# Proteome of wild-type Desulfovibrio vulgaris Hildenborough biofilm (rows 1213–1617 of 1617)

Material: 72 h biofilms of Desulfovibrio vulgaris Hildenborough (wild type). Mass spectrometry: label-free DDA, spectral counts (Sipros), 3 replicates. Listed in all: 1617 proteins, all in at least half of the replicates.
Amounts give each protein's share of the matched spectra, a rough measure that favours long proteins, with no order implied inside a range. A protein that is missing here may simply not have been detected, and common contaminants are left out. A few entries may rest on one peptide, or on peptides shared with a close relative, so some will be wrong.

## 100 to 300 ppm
gene_or_accession,description
VIMSS206076,DVU0655 PHP domain protein (TIGR)
VIMSS206196,"DVU0769 pyridoxal kinase, putative (TIGR)"
VIMSS206201,"atpC ATP synthase, F1 epsilon subunit (TIGR)"
VIMSS206338,fliM flagellar motor switch protein FliM (TIGR)
VIMSS206387,alr alanine racemase (TIGR)
VIMSS206483,"DVU1049 ABC transporter, ATP-binding protein (TIGR)"
VIMSS206653,Protein-coding gene dolichyl-phosphate-mannose-protein mannosyltransferase family protein (TIGR)
VIMSS206672,"glnD protein-P-II uridylyltransferase, putative (TIGR)"
VIMSS206690,DVU1251 hypothetical protein (TIGR)
VIMSS206719,folP dihydropteroate synthase (TIGR)
VIMSS206732,Protein-coding gene hypothetical protein (TIGR)
VIMSS206921,DVU1475 PhoU family protein (TIGR)
VIMSS207029,DVU1578 TPR domain protein (TIGR)
VIMSS207075,kdsA 2-dehydro-3-deoxyphosphooctonate aldolase (TIGR)
VIMSS207223,"DVU1758 lipoprotein, putative (TIGR)"
VIMSS207230,"thiH thiH protein, putative (TIGR)"
VIMSS207388,"DVU1919 hydrogenase expression/formation protein, putative (TIGR)"
VIMSS207392,hupD hydrogenase expression/formation protein HupD (TIGR)
VIMSS207425,DVU1955 TPR domain protein (TIGR)
VIMSS207453,rhlE ATP-dependent RNA helicase RhlE (TIGR)
VIMSS207525,"dmt glycosyl transferase, group 2 family protein (TIGR)"
VIMSS207558,"appA oligopeptide-binding protein, putative (TIGR)"
VIMSS207687,"DVU2203 endoribonuclease, L-PSP family (TIGR)"
VIMSS207693,DVU2209 conserved hypothetical protein (TIGR)
VIMSS207718,DVU2234 conserved hypothetical protein TIGR00275 (TIGR)
VIMSS207818,DVU2331 Smr family protein (TIGR)
VIMSS207843,trmH tRNA (guanosine-2-O-)-methyltransferase (TIGR)
VIMSS207939,panB 3-methyl-2-oxobutanoate hydroxymethyltransferase (TIGR)
VIMSS207948,DVU2455 NAD-dependent epimerase/dehydratase family protein (TIGR)
VIMSS207984,DVU2487 hypothetical protein (TIGR)
VIMSS208003,murD UDP-N-acetylmuramoylalanine--D-glutamate ligase (TIGR)
VIMSS208043,DVU2546 sensory box histidine kinase (TIGR)
VIMSS208051,DVU2554 conserved hypothetical protein (TIGR)
VIMSS208138,DVU2639 conserved hypothetical protein (TIGR)
VIMSS208183,DVU2683 L-lactate permease family protein (TIGR)
VIMSS208184,Protein-coding gene hypothetical protein (TIGR)
VIMSS208276,DVU2770 response regulator (TIGR)
VIMSS208331,DVU2822 TRAP dicarboxylate family transporter (TIGR)
VIMSS208522,DVU3009 radical SAM domain protein (TIGR)
VIMSS208532,DVU3019 radical SAM/B12 binding domain protein (TIGR)
VIMSS208676,DVU3157 conserved hypothetical protein (TIGR)
VIMSS208722,DVU3201 hypothetical protein (TIGR)
VIMSS208783,xth exodeoxyribonuclease III (TIGR)
VIMSS208789,"DVU3265 tartrate dehydratase beta subunit, putative (TIGR)"
VIMSS208949,Protein-coding gene conserved domain protein (TIGR)
VIMSS208964,DVU0036 hypothetical protein (TIGR)
VIMSS208965,DVU0037 conserved hypothetical protein (TIGR)
VIMSS209001,"DVU0073 CDP-glucose-4,6-dehydratase, putative (TIGR)"
VIMSS209068,DVU0135 conserved hypothetical protein (TIGR)
VIMSS209288,Protein-coding gene conserved domain protein (TIGR)
VIMSS209430,DVU0493 hypothetical protein (TIGR)
VIMSS209459,csrA carbon storage regulator (TIGR)
VIMSS209524,DVU0581 response regulator/anti-anti-sigma factor (TIGR)
VIMSS209528,DVU0585 conserved hypothetical protein (TIGR)
VIMSS209538,iciA chromosome initiation inhibitor (TIGR)
VIMSS209622,DVUA0099 HAMP domain protein (TIGR)
VIMSS209643,"DVUA0076 ABC transporter, ATP-binding protein (TIGR)"
VIMSS209738,cas1 CRISPR-associated protein Cas1 (TIGR)
VIMSS408383,"DVUA0110 type III secretion system target, YopB family (TIGR)"

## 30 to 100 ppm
id,protein_name
Rev2_VIMSS207059,"ligA DNA ligase, NAD-dependent (TIGR)"
Rev2_VIMSS207804,"DVU2317 methyl-accepting chemotaxis protein, putative (TIGR)"
Rev2_VIMSS207859,"amiA N-acetylmuramoyl-L-alanine amidase, putative (TIGR)"
VIMSS11399152,DORF26924 Protein-coding gene
VIMSS11399179,DORF10446 Protein-coding gene
VIMSS11399181,DORF10862 Protein-coding gene
VIMSS11399203,DORF37658 Protein-coding gene
VIMSS11399244,DORF23513 Protein-coding gene
VIMSS206074,"atoC sigma-54 dependent transcriptional regulator, putative/response regulator (TIGR)"
VIMSS206103,luxO sigma-54 dependent transcriptional regulator/response regulator (TIGR)
VIMSS206110,DVU0686 iron-sulfur cluster-binding protein (TIGR)
VIMSS206113,rnhA ribonuclease HI (TIGR)
VIMSS206122,"rfbC dTDP-4-dehydrorhamnose 3,5-epimerase (TIGR)"
VIMSS206132,dctP TRAP dicarboxylate family transporter (TIGR)
VIMSS206157,DVU0731 hypothetical protein (TIGR)
VIMSS206161,DVU0735 MOSC domain protein (TIGR)
VIMSS206167,DVU0741 hypothetical protein (TIGR)
VIMSS206170,DVU0744 sigma-54 dependent transcriptional regulator/response regulator (TIGR)
VIMSS206179,"DVU0753 amino acid ABC transporter, ATP-binding protein (TIGR)"
VIMSS206195,murI glutamate racemase (TIGR)
VIMSS206211,DVU0784 conserved hypothetical protein (TIGR)
VIMSS206215,mreC rod shape-determining protein MreC (TIGR)
VIMSS206229,DVU0803 sensor histidine kinase (TIGR)
VIMSS206244,DVU0817 hypothetical protein (TIGR)
VIMSS206248,DVU0821 conserved hypothetical protein (TIGR)
VIMSS206249,DVU0822 hypothetical protein (TIGR)
VIMSS206253,"DVU0826 glycolate oxidase, iron-sulfur subunit, putative (TIGR)"
VIMSS206254,"DVU0827 glycolate oxidase, subunit GlcD, putative (TIGR)"
VIMSS206290,"DVU0862 flagellar protein FliS/hypothetical protein, fusion (TIGR)"
VIMSS206293,"DVU0865 membrane-associated zinc metalloprotease, putative (TIGR)"
VIMSS206294,dxr 1-deoxy-D-xylulose 5-phosphate reductoisomerase (TIGR)
VIMSS206297,uppS undecaprenyl diphosphate synthase (TIGR)
VIMSS206312,ftrB conserved hypothetical protein (TIGR)
VIMSS206314,DVU0886 thioesterase family protein (TIGR)
VIMSS206325,"DVU0897 RNA modification enzyme, MiaB-family (TIGR)"
VIMSS206331,DVU0903 HD domain protein (TIGR)
VIMSS206340,DVU0912 conserved domain protein (TIGR)
VIMSS206356,rfbA glucose-1-phosphate thymidylyltransferase (TIGR)
VIMSS206362,thiD phosphomethylpyrimidine kinase (TIGR)
VIMSS206363,DVU0932 sensor histidine kinase (TIGR)
VIMSS206395,DVU0963 GTP cyclohydrolase I family protein (TIGR)
VIMSS206397,DVU0965 hypothetical protein (TIGR)
VIMSS206415,DVU0983 conserved hypothetical protein (TIGR)
VIMSS206422,"nth endonuclease III, putative (TIGR)"
VIMSS206434,"DVU1000 peptidase, M24 family (TIGR)"
VIMSS206436,DVU1002 conserved domain protein (TIGR)
VIMSS206442,DVU1008 hypothetical protein (TIGR)
VIMSS206468,DVU1034 hypothetical protein (TIGR)
VIMSS206469,"glk glucokinase, putative (TIGR)"
VIMSS206494,"DVU1060 glycosyl transferase, group 1 family protein (TIGR)"
VIMSS206507,DVU1072 conserved hypothetical protein (TIGR)
VIMSS206522,DVU1087 conserved hypothetical protein (TIGR)
VIMSS206532,DVU1097 conserved hypothetical protein (TIGR)
VIMSS206629,DVU1190 sensory box/GGDEF domain/EAL domain protein (TIGR)
VIMSS206641,DVU1202 cytidine/deoxycytidylate deaminase family protein (TIGR)
VIMSS206665,DVU1225 hypothetical protein (TIGR)
VIMSS206680,DVU1241 conserved hypothetical protein (TIGR)
VIMSS206684,"DVU1245 ABC transporter, ATP-binding protein (TIGR)"
VIMSS206700,DVU1261 conserved domain protein (TIGR)
VIMSS206704,DVU1265 hypothetical protein (TIGR)
VIMSS206705,DVU1266 hypothetical protein (TIGR)
VIMSS206711,"gspE general secretion pathway protein E, putative (TIGR)"
VIMSS206725,priA primosomal protein n (TIGR)
VIMSS206758,rpsN ribosomal protein S14 (TIGR)
VIMSS206773,"DVU1331 transcriptional regulator, LysR family (TIGR)"
VIMSS206774,"selD selenide, water dikinase, selenocysteine-containing (TIGR)"
VIMSS206784,znuB ATPase component of zinc ABC transporter (Dmitry Rodionov)
VIMSS206788,"xseA exodeoxyribonuclease VII, large subunit (TIGR)"
VIMSS206794,"DVU1352 6-pyruvoyl tetrahydrobiopterin synthase, putative (TIGR)"
VIMSS206805,rfbD dTDP-4-dehydrorhamnose reductase (TIGR)
VIMSS206807,"DVU1365 heme-binding protein, putative (TIGR)"
VIMSS206813,"DVU1371 HAD-superfamily hydrolase, subfamily IA (TIGR)"
VIMSS206819,"ilvN-2 acetolactate synthase, small subunit (TIGR)"
VIMSS206833,DVU1390 hypothetical protein (TIGR)
VIMSS206835,Protein-coding gene NLP/P60 family protein (TIGR)
VIMSS206846,cobO cob(I)alamin adenosyltransferase (TIGR)
VIMSS206861,hydH sensory box histidine kinase (TIGR)
VIMSS206862,atoC sigma-54 dependent transcriptional regulator/response regulator (TIGR)
VIMSS206863,DVU1420 Hpt domain protein (TIGR)
VIMSS206908,"cysG-1 siroheme synthase, N-terminal domain protein (TIGR)"
VIMSS206910,DVU1465 CgeB family protein (TIGR)
VIMSS206916,"hspC heat shock protein, Hsp20 family (TIGR)"
VIMSS206931,"DVU1483 tail fiber assembly protein, putative (TIGR)"
VIMSS206969,DVU1520 hypothetical protein (TIGR)
VIMSS206976,DVU1528 cytidine/deoxycytidylate deaminase family protein (TIGR)
VIMSS207026,ispE 4-diphosphocytidyl-2C-methyl-D-erythritol kinase (TIGR)
VIMSS207057,"DVU1606 potassium uptake protein, TrkA family (TIGR)"
VIMSS207077,DVU1626 hypothetical protein (TIGR)
VIMSS207083,DVU1631 conserved hypothetical protein (TIGR)
VIMSS207084,"DVU1632 PTS system, IIA component (TIGR)"
VIMSS207085,"DVU1633 PTS system, IIB component (TIGR)"
VIMSS207104,arsC arsenate reductase (TIGR)
VIMSS207106,"DVU1648 lipoprotein, putative (TIGR)"
VIMSS207111,hit HIT family protein (TIGR)
VIMSS207127,"lolA outer membrane lipoprotein carrier protein, putative (TIGR)"
VIMSS207129,DVU1670 conserved hypothetical protein (TIGR)
VIMSS207142,DVU1683 hypothetical protein (TIGR)
VIMSS207145,"DVU1686 ATPase, AAA family (TIGR)"
VIMSS207151,DVU1692 hypothetical protein (TIGR)
VIMSS207168,"hsdM type I restriction-modification system, M subunit (TIGR)"
VIMSS207206,Protein-coding gene DNA-binding protein (TIGR)
VIMSS207240,"ribB 3,4-dihydroxy-2-butanone 4-phosphate synthase (TIGR)"
VIMSS207251,DVU1786 GGDEF domain protein (TIGR)
VIMSS207262,ksgA dimethyladenosine transferase (TIGR)
VIMSS207272,nadC nicotinate-nucleotide pyrophosphorylase (TIGR)
VIMSS207302,"cca tRNA nucleotidyltransferase, putative (TIGR)"
VIMSS207306,"gcp metalloendopeptidase, putative, glycoprotease family (TIGR)"
VIMSS207329,"DVU1863 flagellar synthesis regulator FleN, putative (TIGR)"
VIMSS207330,"ihfB DNA-binding protein HU, beta subunit, putative (TIGR)"
VIMSS207346,DVU1880 hypothetical protein (TIGR)
VIMSS207347,phoH phoH family protein (TIGR)
VIMSS207354,DVU1888 ATP-NAD kinase domain protein (TIGR)
VIMSS207355,gmhA phosphoheptose isomerase (TIGR)
VIMSS207370,DVU1902 conserved hypothetical protein (TIGR)
VIMSS207379,DVU1910 YjeF-related protein (TIGR)
VIMSS207417,"oorC pyruvate ferredoxin oxidoreductase, gamma subunit, putative (TIGR)"
VIMSS207418,DVU1948 conserved hypothetical protein (TIGR)
VIMSS207424,nadD nicotinate (nicotinamide) nucleotide adenylyltransferase (TIGR)
VIMSS207445,DVU1974 pyridine nucleotide-disulfide oxidoreductase (TIGR)
VIMSS207451,DVU1980 hypothetical protein (TIGR)
VIMSS207493,DVU2020 conserved hypothetical protein (TIGR)
VIMSS207497,DVU2024 conserved hypothetical protein (TIGR)
VIMSS207515,Protein-coding gene Fic family protein (TIGR)
VIMSS207530,DVU2057 conserved hypothetical protein (TIGR)
VIMSS207541,DVU2068 HD domain protein (TIGR)
VIMSS207543,"dprA DNA processing protein DprA, putative (TIGR)"
VIMSS207556,"flaD flagellin, putative (TIGR)"
VIMSS207573,cooS carbon monoxide dehydrogenase (TIGR)
VIMSS207582,flrC sigma-54 dependent transcriptional regulator (TIGR)
VIMSS207583,Protein-coding gene hypothetical protein (TIGR)
VIMSS207603,DVU2126 hypothetical protein (TIGR)
VIMSS207612,DVU2135 hypothetical protein (TIGR)
VIMSS207616,aphA histone deacetylase family protein (TIGR)
VIMSS207617,tmk thymidylate kinase (TIGR)
VIMSS207629,"dksA dnaK suppressor protein, putative (TIGR)"
VIMSS207636,"DVU2157 tail tape meausure protein, putative (TIGR)"
VIMSS207659,DVU2177 hypothetical protein (TIGR)
VIMSS207690,DVU2206 conserved hypothetical protein (TIGR)
VIMSS207707,DVU2223 hypothetical protein (TIGR)
VIMSS207712,"DVU2228 motB protein, putative (TIGR)"
VIMSS207717,DVU2233 conserved hypothetical protein (TIGR)
VIMSS207723,"DVU2239 glycosyl hydrolase, family 3 (TIGR)"
VIMSS207727,"glgB 1,4-alpha-glucan branching enzyme (TIGR)"
VIMSS207740,ruvB Holliday junction DNA helicase RuvB (TIGR)
VIMSS207776,"b2488 hydrogenase, CooX subunit, putative (TIGR)"
VIMSS207795,DVU2308 conserved hypothetical protein TIGR00022 (TIGR)
VIMSS207803,topB DNA topoisomerase III (TIGR)
VIMSS207815,"hypA hydrogenase nickel insertion protein HypA, putative (TIGR)"
VIMSS207820,ndk nucleoside diphosphate kinase (TIGR)
VIMSS207822,DVU2335 conserved domain protein (TIGR)
VIMSS207836,dut deoxyuridine 5-triphosphate nucleotidohydrolase (TIGR)
VIMSS207840,"DVU2352 glycosyl transferase, group 2 family protein (TIGR)"
VIMSS207850,thiM hydroxyethylthiazole kinase (TIGR)
VIMSS207856,fabZ beta-hydroxyacyl-(acyl-carrier-protein) dehydratase FabZ (TIGR)
VIMSS207862,"lolD lipoprotein releasing system, ATP-binding protein (TIGR)"
VIMSS207863,"DVU2375 lipoprotein releasing system, permease protein (TIGR)"
VIMSS207886,DVU2395 sensor histidine kinase (TIGR)
VIMSS207928,DVU2436 conserved hypothetical protein (TIGR)
VIMSS207944,DVU2451 L-lactate permease family protein (TIGR)
VIMSS207986,Protein-coding gene hypothetical protein (TIGR)
VIMSS207987,DVU2490 Histidinol phosphatase (Natalia Ivanova)
VIMSS207988,"DVU2491 ABC transporter, ATP-binding protein (TIGR)"
VIMSS207991,"DVU2494 peptidase, M48 family (TIGR)"
VIMSS207992,DVU2495 thioesterase family protein (TIGR)
VIMSS207998,"DVU2501 cell division protein FtsQ, putative (TIGR)"
VIMSS208001,murG UDP-N-acetylglucosamine--N-acetylmuramyl-(pentapeptide) pyrophosphoryl-undecaprenol N-acetylglucosamine transferase (TIGR)
VIMSS208010,mraZ conserved hypothetical protein TIGR00242 (TIGR)
VIMSS208022,hynB-2 periplasmic
VIMSS208024,"DVU2527 transcriptional regulator, putative (TIGR)"
VIMSS208046,DVU2549 hypothetical protein (TIGR)
VIMSS208048,Protein-coding gene HD domain protein (TIGR)
VIMSS208053,DVU2556 hypothetical protein (TIGR)
VIMSS208064,lysX predicted transcriptional regulator for lysine biosynthesis and transport (Dmitry Rodionov)
VIMSS208074,"DVU2577 DNA-binding response regulator, LuxR family (TIGR)"
VIMSS208081,"DVU2583 lipoprotein, putative (TIGR)"
VIMSS208107,motA-3 chemotaxis protein MotA (TIGR)
VIMSS208108,"DVU2609 chemotaxis MotB protein, putative (TIGR)"
VIMSS208113,DVU2614 hypothetical protein (TIGR)
VIMSS208114,"DVU2615 bacterial extracellular solute-binding protein, family 3 (TIGR)"
VIMSS208129,"DVU2630 lipoprotein, putative (TIGR)"
VIMSS208134,"DVU2635 glycosyl transferase, group 1 family protein (TIGR)"
VIMSS208136,Protein-coding gene HAMP domain protein (TIGR)
VIMSS208139,DVU2640 hypothetical protein (TIGR)
VIMSS208143,"DVU2644 transcriptional regulator, GntR family (TIGR)"
VIMSS208243,"DVU2737 RNA methyltransferase, TrmH family (TIGR)"
VIMSS208254,cobM precorrin-4 C11-methyltransferase (TIGR)
VIMSS208255,"cobL precorrin-6Y C5,15-methyltransferase (decarboxylating) (TIGR)"
VIMSS208264,DVU2758 conserved hypothetical protein (TIGR)
VIMSS208269,DVU2764 nitroreductase family protein (TIGR)
VIMSS208271,DVU2765 metallo-beta-lactamase family protein (TIGR)
VIMSS208329,DVU2820 amidohydrolase family protein (TIGR)
VIMSS208337,"DVU2828 site-specific recombinase, phage integrase family (TIGR)"
VIMSS208342,DVU2833 hypothetical protein (TIGR)
VIMSS208351,"dcm type II DNA modification methyltransferase, putative (TIGR)"
VIMSS208407,DVU2898 conserved hypothetical protein (TIGR)
VIMSS208415,"DVU2905 alcohol dehydrogenase, iron-containing (TIGR)"
VIMSS208431,rpmG ribosomal protein L33 (TIGR)
VIMSS208432,"secE preprotein translocase, SecE subunit (TIGR)"
VIMSS208441,DVU2931 sensory box histidine kinase (TIGR)
VIMSS208481,DVU2968 sensor histidine kinase/response regulator (TIGR)
VIMSS208507,"DVU2994 glycosyl transferase, group 2 family protein (TIGR)"
VIMSS208508,"DVU2995 glycosyl transferase, group 1 family protein (TIGR)"
VIMSS208511,DVU2998 hypothetical protein (TIGR)
VIMSS208512,"DVU2999 methionyl-tRNA formyltransferase, putative (TIGR)"
VIMSS208524,DVU3011 conserved hypothetical protein (TIGR)
VIMSS208561,"DVU3046 glycosyl transferase, group 1 family protein (TIGR)"
VIMSS208564,DVU3049 hemerythrin family protein (TIGR)
VIMSS208577,DVU3062 sensor histidine kinase/response regulator (TIGR)
VIMSS208582,
VIMSS208592,DVU3076 conserved hypothetical protein (TIGR)
VIMSS208603,cobH precorrin-8X methylmutase (TIGR)
VIMSS208606,"DVU3090 outer membrane protein, OMPP1/FadL/TodX family (TIGR)"
VIMSS208610,rdl rubredoxin-like protein (TIGR)
VIMSS208617,"tolR biopolymer transport protein, ExbD/TolR family (TIGR)"
VIMSS208618,"DVU3101 tonB protein, putative (TIGR)"
VIMSS208632,kdsB 3-deoxy-manno-octulosonate cytidylyltransferase (TIGR)
VIMSS208647,"DVU3128 lipoprotein, putative (TIGR)"
VIMSS208655,DVU3136 nitroreductase family protein (TIGR)
VIMSS208656,"fabG oxidoreductase, short chain dehydrogenase/reductase family (TIGR)"
VIMSS208667,malQ 4-alpha-glucanotransferase (TIGR)
VIMSS208668,"sppA signal peptide peptidase SppA, 36K type (TIGR)"
VIMSS208679,gpsA glycerol-3-phosphate dehydrogenase (NAD(P)+) (TIGR)
VIMSS208685,DVU3165 conserved domain protein (TIGR)
VIMSS208707,DVU3186 hypothetical protein (TIGR)
VIMSS208712,rluC ribosomal large subunit pseudouridine synthase C (TIGR)
VIMSS208713,"DVU3192 glycosyl transferase, group 1 family protein (TIGR)"
VIMSS208723,"DVU3202 hydrolase, TatD family (TIGR)"
VIMSS208751,fliA RNA polymerase sigma factor for flagellar operon FliA (TIGR)
VIMSS208754,flhA flagellar biosynthetic protein FlhA (TIGR)
VIMSS208769,"DVU3246 RND efflux system, outer membrane protein, NodT family (TIGR)"
VIMSS208819,DVU3292 pyridine nucleotide-disulfide oxidoreductase (TIGR)
VIMSS208878,queA S-adenosylmethionine:tRNA ribosyltransferase-isomerase (TIGR)
VIMSS208903,"ftsE cell division ATP-binding protein FtsE, putative (TIGR)"
VIMSS208904,DVU3376 sulfatase family protein (TIGR)
VIMSS208926,DVU001 dnaA-1 chromosomal replication initiator protein DnaA (TIGR)
VIMSS208932,"DVU0005 lipoprotein, putative (TIGR)"
VIMSS208956,csaA chaperone CsaA (TIGR)
VIMSS208973,"DVU0045 flagellar biosynthesis protein, FliO, putative (TIGR)"
VIMSS208976,DVU0048 chemotaxis protein MotB (TIGR)
VIMSS208979,Protein-coding gene conserved hypothetical protein TIGR00044 (TIGR)
VIMSS208994,DVU0066 cytidine/deoxycytidylate deaminase domain protein (TIGR)
VIMSS208998,yhaO Ser/Thr protein phosphatase family protein (TIGR)
VIMSS209002,DVU0074 polysaccharide biosynthesis domain protein (TIGR)
VIMSS209004,"DVU0076 glycosyl transferase, group 2 family protein (TIGR)"
VIMSS209021,DVU0092 sensory box histidine kinase (TIGR)
VIMSS209039,hydH sensor histidine kinase (TIGR)
VIMSS209041,DVU0111 response regulator (TIGR)
VIMSS209043,hisI phosphoribosyl-AMP cyclohydrolase (TIGR)
VIMSS209076,rfaE cytidyltransferase-related domain protein (TIGR)
VIMSS209080,"DVU0148 lipoprotein, putative (TIGR)"
VIMSS209089,thiL thiamin-monophosphate kinase (TIGR)
VIMSS209091,DVU0159 thioesterase family protein (TIGR)
VIMSS209176,"DVU0243 lipoprotein, putative (TIGR)"
VIMSS209182,DVU0249 conserved hypothetical protein (TIGR)
VIMSS209188,DVU0255 hypothetical protein (TIGR)
VIMSS209197,"tmcA Transmembrane complex, tetraheme cytochrome c3 (Shelley Haveman)"
VIMSS209199,"DVU0265 membrane protein, putative (TIGR)"
VIMSS209205,DVU0271 response regulator (TIGR)
VIMSS209211,"DVU0277 transcriptional regulator, AraC family (TIGR)"
VIMSS209216,mutY A/G-specific adenine glycosylase (TIGR)
VIMSS209228,"Protein-coding gene glycosyl transferase, group 2 family protein (TIGR)"
VIMSS209243,"DVU0309 transcriptional regulator, LysR family (TIGR)"
VIMSS209254,DVU0320 conserved hypothetical protein (TIGR)
VIMSS209261,"pss exopolysaccharide biosynthesis protein, putative (TIGR)"
VIMSS209268,DVU0334 D-alanine--D-alanine ligase (TIGR)
VIMSS209274,"DVU0340 acetyltransferase, CysE/LacA/LpxA/NodL family (TIGR)"
VIMSS209285,"DVU0351 cytidine 5monophosphate N-acetylneuraminic acid synthetase, putative/polysaccharide biosynthesis protein (TIGR)"
VIMSS209290,tag DNA-3-methyladenine glycosylase I (TIGR)
VIMSS209291,DVU0357 conserved hypothetical protein (TIGR)
VIMSS209319,DVU0383 hypothetical protein (TIGR)
VIMSS209331,hit HIT family protein (TIGR)
VIMSS209341,"cobB-1 cobyrinic acid a,c-diamide synthase (TIGR)"
VIMSS209345,DVU0409 hypothetical protein (TIGR)
VIMSS209355,nspC carboxynorspermidine decarboxylase (TIGR)
VIMSS209367,"DVU0431 Ech hydrogenase, subunit EchD, putative (TIGR)"
VIMSS209388,Protein-coding gene hypothetical protein (TIGR)
VIMSS209391,DVU0455 hypothetical protein (TIGR)
VIMSS209400,DVU0464 prephenate dehydrogenase (TIGR)
VIMSS209405,trpF-1 N-(5-phosphoribosyl)anthranilate isomerase (TIGR)
VIMSS209415,"DVU0479 serine/threonine protein kinase, putative (TIGR)"
VIMSS209428,DVU0491 HDIG domain protein (TIGR)
VIMSS209451,flgG flagellar basal-body rod protein FlgG (TIGR)
VIMSS209452,DVU0514 FlgA family protein (TIGR)
VIMSS209468,rrf2 Rrf2 protein (voordouw)
VIMSS209488,"DVU0549 high-affinity branched-chain amino acid ABC transporter, permease protein (TIGR)"
VIMSS209513,ald alanine dehydrogenase (TIGR)
VIMSS209534,Protein-coding gene hypothetical protein (TIGR)
VIMSS209536,cheW-1 chemotaxis protein CheW (TIGR)
VIMSS209544,ldh L-lactate dehydrogenase (TIGR)
VIMSS209545,b1396 phenylacetic acid degradation protein PaaI (TIGR)
VIMSS209550,"DVU0606 transcriptional regulator, ArsR family/methyltransferase, UbiE/COQ5 family (TIGR)"
VIMSS209558,DVU0614 hypothetical protein (TIGR)
VIMSS209566,"DVU0620 endoribonuclease, L-PSP family (TIGR)"
VIMSS209587,DVU0641 conserved hypothetical protein (TIGR)
VIMSS209599,DVUA0126 conserved hypothetical protein (TIGR)
VIMSS209604,"DVUA0121 type III secretion system protein, YopQ family (TIGR)"
VIMSS209610,"DVUA0113 type III secretion protein, YscD family (TIGR)"
VIMSS209633,DVUA0087 sensory box histidine kinase (TIGR)
VIMSS209639,"DVUA0081 glycosyl transferase, group 1/2 family protein (TIGR)"
VIMSS209718,"DVUA0004 DNA-binding protein HU, putative (TIGR)"
VIMSS209727,DVUA0147 conserved hypothetical protein (TIGR)
VIMSS209728,DVUA0146 hypothetical protein (TIGR)
VIMSS408296,DVU0552 conserved hypothetical protein (TIGR)
VIMSS408300,acs acetyl-CoA synthetase (TIGR)
VIMSS408340,DVU1852 conserved hypothetical protein (TIGR)
VIMSS408342,"DVU1964 transcriptional regulator, rrf2 protein, putative (TIGR)"
VIMSS408362,DVU3069 conserved hypothetical protein TIGR00247 (TIGR)
VIMSS408385,"DVUA0120 type III secretion protein, putative (TIGR)"
{VIMSS208378,DVU2869 major head protein (TIGR)

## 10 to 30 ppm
gene_or_accession,description
Rev2_VIMSS208225,"DVU2721 phage tail tape measure protein, TP901 family, putative (TIGR)"
Rev2_VIMSS208845,putA proline dehydrogenase/delta-1-pyrroline-5-carboxylate dehydrogenase (TIGR)
VIMSS11399165,DORF7832 Protein-coding gene
VIMSS206227,"uvrC excinuclease ABC, C subunit (TIGR)"
VIMSS206258,ptsH phosphocarrier protein HPr (TIGR)
VIMSS206295,"DVU0867 aromatic amino acid decarboxylase, putative (TIGR)"
VIMSS206426,DVU0994 hypothetical protein (TIGR)
VIMSS206518,phoB phosphate regulon transcriptional regulator PhoB (TIGR)
VIMSS206790,"xseB exodeoxyribonuclease VII, small subunit (TIGR)"
VIMSS206980,coaD pantetheine-phosphate adenylyltransferase (TIGR)
VIMSS207010,"DVU1561 molybdenum-binding protein, HTH domain (TIGR)"
VIMSS207049,DVU1598 conserved hypothetical protein (TIGR)
VIMSS207068,DVU1617 nitroreductase family protein (TIGR)
VIMSS207115,folK 2-amino-4-hydroxy-6-hydroxymethyldihydropteridine pyrophosphokinase (TIGR)
VIMSS207139,suhB inositol-1-monophosphatase (TIGR)
VIMSS207227,"DVU1762 membrane protein, putative (TIGR)"
VIMSS207586,b2975 L-lactate permease (TIGR)
VIMSS207799,DVU2312 hypothetical protein (TIGR)
VIMSS207824,"DVU2337 peptidase, M23/M37 family (TIGR)"
VIMSS207847,DVU2359 sigma-54 dependent transcriptional regulator (TIGR)
VIMSS207964,"b0786 membrane protein, putaive (TIGR)"
VIMSS207999,murB UDP-N-acetylenolpyruvoylglucosamine reductase (TIGR)
VIMSS208334,"DVU2825 pyruvate formate-lyase 1 activating enzyme, putative (TIGR)"
VIMSS208338,DVU2829 hypothetical protein (TIGR)
VIMSS208454,DVU2944 ErfK/YbiS/YcfS/YnhG family protein (TIGR)
VIMSS208737,drrA response regulator (TIGR)
VIMSS208830,"lon ATP-dependent protease La, truncation (TIGR)"
VIMSS209072,cheYI response regulator (TIGR)
VIMSS209236,"DVU0302 chemotaxis protein CheX, putative (TIGR)"
VIMSS209320,flr flavoredoxin (TIGR)
VIMSS209443,DVU0506 DHH family protein (TIGR)
VIMSS209450,"flgF flagellar basal-body rod protein, putative (TIGR)"
VIMSS209516,creA creA protein (TIGR)
VIMSS209567,DVU0621 sigma-54 dependent DNA-binding response regulator (TIGR)
VIMSS209617,"sctV type III secretion inner membrane protein, HrcV family (TIGR)"
VIMSS209702,DVUA0021 conserved hypothetical protein (TIGR)
VIMSS408363,"DVU3227 flagellar basal body-associated protein, putative (TIGR)"